**MAP1LC3B knockout versus parental: small extracellular vesicle proteome of human triple-negative breast cancer cells**

Small extracellular vesicles were isolated from triple-negative breast cancer cells lacking MAP1LC3B and from unedited cells, and compared by isobaric-tag proteomics. MAP1LC3B (LC3B) is an ATG8-family protein that is lipidated onto autophagosome membranes, where it recruits cargo receptors.

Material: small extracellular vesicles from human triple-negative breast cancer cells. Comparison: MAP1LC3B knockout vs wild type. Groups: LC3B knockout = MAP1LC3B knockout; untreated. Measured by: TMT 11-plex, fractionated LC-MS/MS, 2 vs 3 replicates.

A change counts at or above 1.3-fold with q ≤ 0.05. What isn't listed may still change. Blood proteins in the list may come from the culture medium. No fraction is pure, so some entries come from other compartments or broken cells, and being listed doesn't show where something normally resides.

Of 6709 proteins tested, none was higher and 2 lower in “LC3B knockout” than in “untreated”.

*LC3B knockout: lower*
  Microtubule-associated protein 1 light chain 3 beta 2 (MAP1LC3B2) [6.4×]
  Cysteine-rich protein 2 (CRIP2) [3×]

MAP1LC3B2, which stands for LC3B here, is the most reduced protein, confirming the knockout, and almost nothing else differs. The drop in CRIP2 may reflect the particular knockout line rather than loss of LC3B itself.